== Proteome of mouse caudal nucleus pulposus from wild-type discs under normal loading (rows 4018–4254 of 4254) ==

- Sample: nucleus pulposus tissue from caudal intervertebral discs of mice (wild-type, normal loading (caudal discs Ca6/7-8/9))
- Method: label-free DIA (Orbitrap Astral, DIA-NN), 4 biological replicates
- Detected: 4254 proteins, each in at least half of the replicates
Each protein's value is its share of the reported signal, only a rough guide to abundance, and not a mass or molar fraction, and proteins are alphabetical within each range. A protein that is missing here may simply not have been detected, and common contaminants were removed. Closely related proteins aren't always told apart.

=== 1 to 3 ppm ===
gene,description
2310022A10Rik,RIKEN cDNA 2310022A10 gene
Ahi1,Jouberin
Akap9,A-kinase anchor protein 9
Alg11,"GDP-Man:Man(3)GlcNAc(2)-PP-Dol alpha-1,2-mannosyltransferase"
Alg9,"Alpha-1,2-mannosyltransferase ALG9"
Antxr2,Anthrax toxin receptor 2
Ap4s1,AP-4 complex subunit sigma-1
Apobec2,C->U-editing enzyme APOBEC-2
Arhgef10l,Rho guanine nucleotide exchange factor 10-like protein
Armcx4,"Armadillo repeat containing, X-linked 4"
Ass1,Argininosuccinate synthase
Atat1,Alpha-tubulin N-acetyltransferase 1
Atp2c1,Calcium-transporting ATPase type 2C member 1
Atp5mj,"ATP synthase F(0) complex subunit j, mitochondrial"
Atp6v1d,V-type proton ATPase subunit D
Atxn3,Ataxin-3
B3galt6,"Beta-1,3-galactosyltransferase 6"
B4galt7,"Beta-1,4-galactosyltransferase 7"
Bcap29,B-cell receptor-associated protein 29
Cables1,CDK5 and ABL1 enzyme substrate 1
Carnmt1,Carnosine N-methyltransferase
Cavin4,Caveolae-associated protein 4
Ccdc8,Coiled-coil domain-containing protein 8 homolog
Cdc42ep4,Cdc42 effector protein 4
Cdk13,Cyclin-dependent kinase 13
Cdk5rap2,CDK5 regulatory subunit-associated protein 2
Cemip2,Cell surface hyaluronidase
Chd1l,Chromodomain-helicase-DNA-binding protein 1-like
Chd8,Chromodomain-helicase-DNA-binding protein 8
Coq3,"Ubiquinone biosynthesis O-methyltransferase, mitochondrial"
Coro1a,Coronin-1A
Crebbp,Histone lysine acetyltransferase CREBBP
Csmd2,CUB and Sushi multiple domains 2
Ctsa,Lysosomal protective protein
Cxxc1,CXXC-type zinc finger protein 1
Ddrgk1,DDRGK domain-containing protein 1
Dennd1a,DENN domain-containing protein 1A
Dync2li1,Cytoplasmic dynein 2 light intermediate chain 1
Ecd,Protein ecdysoneless homolog
Ehbp1,EH domain-binding protein 1
Ehmt1,Histone-lysine N-methyltransferase EHMT1
Erbb2,Receptor tyrosine-protein kinase erbB-2
Etnk1,Ethanolamine kinase 1
Evi5l,Ecotropic viral integration site 5 like
Fam76b,Protein FAM76B
Fam98b,Protein FAM98B
Far1,Fatty acyl-CoA reductase 1
Fhip1a,FHF complex subunit HOOK-interacting protein 1A
Galnt7,N-acetylgalactosaminyltransferase 7
Gatad2a,Transcriptional repressor p66 alpha
Gdap2,Ganglioside-induced differentiation-associated protein 2
Glipr2,Golgi-associated plant pathogenesis-related protein 1
Gmip,GEM-interacting protein
Golph3,Golgi phosphoprotein 3
Gramd2b,GRAM domain-containing protein 2B
Hacd2,Very-long-chain (3R)-3-hydroxyacyl-CoA dehydratase 2
Hars2,"Histidine--tRNA ligase, mitochondrial"
Hccs,Holocytochrome c-type synthase
Hdgfl3,Hepatoma-derived growth factor-related protein 3
Hectd4,HECT domain E3 ubiquitin protein ligase 4
Hycc2,Hyccin 2
Ifih1,Interferon-induced helicase C domain-containing protein 1
Ints1,Integrator complex subunit 1
Ints12,Integrator complex subunit 12
Irak1,Interleukin-1 receptor-associated kinase 1
Itpr1,"Inositol 1,4,5-trisphosphate-gated calcium channel ITPR1"
Jagn1,Protein jagunal homolog 1
Kdm6a,Lysine-specific demethylase 6A
Khk,Ketohexokinase
Kifap3,Kinesin-associated protein 3
Kmt2a,Histone-lysine N-methyltransferase 2A
Kri1,Protein KRI1 homolog
Lasp1,LIM and SH3 domain protein 1
Lox,Protein-lysine 6-oxidase
Lrp6,Low-density lipoprotein receptor-related protein 6
Lztr1,Leucine-zipper-like transcriptional regulator 1
Maged1,Melanoma-associated antigen D1
Magi2,"Membrane-associated guanylate kinase, WW and PDZ domain-containing protein 2"
Map3k1,Mitogen-activated protein kinase kinase kinase 1
Map4k3,Mitogen-activated protein kinase kinase kinase kinase 3
Map7,Ensconsin
Mapkap1,Target of rapamycin complex 2 subunit MAPKAP1
Mapre2,Microtubule-associated protein RP/EB family member 2
Mboat7,Membrane-bound acylglycerophosphatidylinositol O-acyltransferase MBOAT7
Men1,Menin
Mgp,Matrix Gla protein
Mindy1,Ubiquitin carboxyl-terminal hydrolase MINDY-1
Mrpl2,Large ribosomal subunit protein uL2m
Mrps30,Large ribosomal subunit protein mL65
Naa30,N-alpha-acetyltransferase 30
Naa35,"N-alpha-acetyltransferase 35, NatC auxiliary subunit"
Nbr1,Next to BRCA1 gene 1 protein
Ndufaf2,NADH dehydrogenase [ubiquinone] 1 alpha subcomplex assembly factor 2
Ndufs7,"NADH dehydrogenase [ubiquinone] iron-sulfur protein 7, mitochondrial"
Nek3,Serine/threonine-protein kinase Nek3
Nfkb2,Nuclear factor NF-kappa-B p100 subunit
Nr2c2,Nuclear receptor subfamily 2 group C member 2
Nvl,Nuclear valosin-containing protein-like
Pcdh20,Protocadherin-20
Pcf11,Pre-mRNA cleavage complex 2 protein Pcf11
Pcnt,Pericentrin
Pdk2,"[Pyruvate dehydrogenase (acetyl-transferring)] kinase isozyme 2, mitochondrial"
Pex13,Peroxisomal membrane protein PEX13
Pgam2,Phosphoglycerate mutase 2
Pip4p1,"Type 1 phosphatidylinositol 4,5-bisphosphate 4-phosphatase"
Pisd,"Phosphatidylserine decarboxylase proenzyme, mitochondrial"
Plekha1,Pleckstrin homology domain-containing family A member 1
Plekhh3,Pleckstrin homology domain-containing family H member 3
Pnpla2,Patatin-like phospholipase domain-containing protein 2
Pnpt1,"Polyribonucleotide nucleotidyltransferase 1, mitochondrial"
Pold2,DNA polymerase delta subunit 2
Poldip3,Polymerase delta-interacting protein 3
Polr3c,DNA-directed RNA polymerase III subunit RPC3
Ppp1r12c,Protein phosphatase 1 regulatory subunit 12C
Ppp1r3b,Protein phosphatase 1 regulatory subunit 3B
Ppp1r9a,"Protein phosphatase 1, regulatory subunit 9A"
Ppp2r3a,3222402P14Rik protein
Prdm2,"PR domain containing 2, with ZNF domain"
Rap1b,Ras-related protein Rap-1b
Rasa2,Ras GTPase-activating protein 2
Rbm28,RNA-binding protein 28
Retsat,"All-trans-retinol 13,14-reductase"
Rin3,Ras and Rab interactor 3
Riok1,Serine/threonine-protein kinase RIO1
Rlim,E3 ubiquitin-protein ligase RLIM
Rnf113a2,Ring finger protein 113A2
Rnf170,E3 ubiquitin-protein ligase RNF170
Rnf39,Ring finger protein 39
Rpl37a,Large ribosomal subunit protein eL43
Rpp30,Ribonuclease P protein subunit p30
Rps10,Small ribosomal subunit protein eS10
Rrm2,Ribonucleoside-diphosphate reductase subunit M2
Rrp1b,Ribosomal RNA processing protein 1 homolog B
Rrp9,U3 small nucleolar RNA-interacting protein 2
Rwdd1,RWD domain-containing protein 1
S100a10,Protein S100-A10
Sars2,"Serine--tRNA ligase, mitochondrial"
Scube1,"Signal peptide, CUB and EGF-like domain-containing protein 1"
Selenos,Selenoprotein S
Serpinc1,Antithrombin-III
Serpinf2,Alpha-2-antiplasmin
Sh3bp2,SH3 domain-binding protein 2
Sh3pxd2a,SH3 and PX domain-containing protein 2A
Slu7,Pre-mRNA-splicing factor SLU7
Snx33,Sorting nexin-33
Sorl1,Sortilin-related receptor
Sowahc,Ankyrin repeat domain-containing protein SOWAHC
Spg11,Spatacsin
Srbd1,S1 RNA-binding domain-containing protein 1
Srpk1,SRSF protein kinase 1
Stam2,Signal transducing adapter molecule 2
Supv3l1,"ATP-dependent RNA helicase SUPV3L1, mitochondrial"
Synj2bp,Synaptojanin-2-binding protein
Tacr1,Substance-P receptor
Taf5,Transcription initiation factor TFIID subunit 5
Tbc1d12,TBC1 domain family member 12
Tbl3,Transducin beta-like protein 3
Tctn2,Tectonic-2
Tecpr2,Tectonin beta-propeller repeat containing 2
Terf2,Telomeric repeat-binding factor 2
Tgoln1,Trans-Golgi network integral membrane protein 1
Thnsl1,Threonine synthase-like 1
Tinagl1,Tubulointerstitial nephritis antigen-like
Tmco4,Transmembrane and coiled-coil domain-containing protein 4
Tmem222,Transmembrane protein 222
Tmem237,Transmembrane protein 237
Tom1,Target of Myb1 membrane trafficking protein
Tomm22,Mitochondrial import receptor subunit TOM22 homolog
Traf3,TNF receptor-associated factor 3
Trappc10,Trafficking protein particle complex subunit 10
Trim27,Zinc finger protein RFP
Trmu,Mitochondrial tRNA-specific 2-thiouridylase 1
Ubap2,Ubiquitin-associated protein 2
Vldlr,Very low-density lipoprotein receptor
Wfikkn2,"WAP, Kazal, immunoglobulin, Kunitz and NTR domain-containing protein 2"
Wtip,Wilms tumor protein 1-interacting protein
Xylb,Xylulose kinase
Yme1l1,ATP-dependent zinc metalloprotease YME1L1
Zbtb38,Zinc finger and BTB domain containing 38
Zfp638,Zinc finger protein 638
Zfyve9,Zinc finger FYVE domain-containing protein
Znf598,E3 ubiquitin-protein ligase ZNF598
Znf622,Cytoplasmic 60S subunit biogenesis factor ZNF622

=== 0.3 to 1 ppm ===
gene name,protein name
Arid4b,AT-rich interactive domain-containing protein 4B
Atxn1,Ataxin-1
B9d1,B9 domain-containing protein 1
Bptf,Bromodomain PHD finger transcription factor
Brd4,Bromodomain-containing protein 4
Brd7,Bromodomain-containing protein 7
Coa7,Cytochrome c oxidase assembly factor 7
Ddx24,ATP-dependent RNA helicase DDX24
Ddx27,Probable ATP-dependent RNA helicase DDX27
Ddx51,ATP-dependent RNA helicase DDX51
Dgki,Diacylglycerol kinase iota
Dnajc1,DnaJ homolog subfamily C member 1
Elmo1,Engulfment and cell motility protein 1
Gipc1,PDZ domain-containing protein GIPC1
Hacl1,2-hydroxyacyl-CoA lyase 1
Homer1,Homer protein homolog 1
Hpf1,Histone PARylation factor 1
Igsf10,Immunoglobulin superfamily member 10
Ints3,Integrator complex subunit 3
Ldb3,LIM domain-binding protein 3
Lrrc14,Leucine-rich repeat-containing protein 14
Ltbp3,Latent-transforming growth factor beta-binding protein 3
Lyar,Cell growth-regulating nucleolar protein
Mcub,"Calcium uniporter regulatory subunit MCUb, mitochondrial"
Myo9a,Unconventional myosin-IXa
N4bp1,NEDD4-binding protein 1
Npnt,Nephronectin
Otulin,Ubiquitin thioesterase otulin
Phf8,Histone lysine demethylase PHF8
Piezo1,Piezo-type mechanosensitive ion channel component 1
Plekhf2,Pleckstrin homology domain-containing family F member 2
Pum3,Pumilio homolog 3
Pyroxd2,Pyridine nucleotide-disulfide oxidoreductase domain-containing protein 2
Rab30,Ras-related protein Rab-30
Rab32,Ras-related protein Rab-32
Rassf4,Ras association domain-containing protein 4
Rbm19,Probable RNA-binding protein 19
Snip1,Smad nuclear-interacting protein 1
Stat5b,Signal transducer and activator of transcription 5B
Synpo,Synaptopodin
Tcea1,Transcription elongation factor A protein 1
Tctn3,Tectonic-3
Utp14a,U3 small nucleolar RNA-associated protein 14 homolog A
Utp15,U3 small nucleolar RNA-associated protein 15 homolog
Vrk1,Serine/threonine-protein kinase VRK1
Wdr90,WD repeat-containing protein 90
Wwc1,Protein KIBRA
Zdhhc19,Palmitoyltransferase ZDHHC19
Zeb1,Zinc finger E-box-binding homeobox 1
Znf330,Zinc finger protein 330

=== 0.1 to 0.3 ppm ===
gene,description
Apc,Adenomatous polyposis coli protein
Isg20l2,Interferon-stimulated 20 kDa exonuclease-like 2
Yipf5,Protein YIPF5

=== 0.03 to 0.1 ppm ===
symbol,protein name
Gjc3,Gap junction gamma-3 protein